Title: Mytilus galloprovincialis MGAL_10B051379 (Aspartate--tRNA ligase, cytoplasmic)

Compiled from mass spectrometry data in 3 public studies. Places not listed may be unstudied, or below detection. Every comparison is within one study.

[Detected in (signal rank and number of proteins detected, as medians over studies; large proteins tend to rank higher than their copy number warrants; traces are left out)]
* gill — #860 of 3600 (1 study)
* oocytes — #860 of 2700 (1 study)
* hemocytes — #570 of 1100 (1 study)